Muscle TCA cycle metabolites in mice lacking insulin receptor, IGF-1 receptor and FoxO1/3/4 in muscle versus controls

Quintuple-knockout mice had the insulin receptor, the IGF-1 receptor and the transcription factors FoxO1, FoxO3 and FoxO4 deleted specifically in skeletal muscle using Cre–lox recombination. Loss of both receptors alone causes muscle atrophy with increased protein breakdown, and FoxOs drive much of the atrophy and autophagy programme downstream of lost insulin/IGF-1 signalling. Muscle from these mice and from controls was analysed by gas chromatography–mass spectrometry for TCA cycle intermediates, lactate and glutamate.

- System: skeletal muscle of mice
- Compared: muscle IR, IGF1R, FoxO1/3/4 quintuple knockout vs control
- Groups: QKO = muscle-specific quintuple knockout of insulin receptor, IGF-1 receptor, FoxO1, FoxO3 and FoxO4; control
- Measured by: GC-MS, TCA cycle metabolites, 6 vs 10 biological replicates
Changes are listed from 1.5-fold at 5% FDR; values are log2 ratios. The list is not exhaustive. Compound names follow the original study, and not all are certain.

Of 8 compounds compared, 1 was higher and none lower in “QKO” than in “control”.

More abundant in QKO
Glutamic acid: +0.8, 6/6 agree, q=0.005.

Glutamic acid, an amino acid that feeds the TCA cycle through alpha-ketoglutarate, is the one metabolite in the panel that passed the test for a rise in the knockout muscle (about 1.7-fold). Comparable rises in muscle glutamate appear with loss of insulin/IGF-1 receptors alone, with FoxO1/3/4 deletion alone and with streptozotocin-induced insulin deficiency, so the rise is not specific to the combined deletion.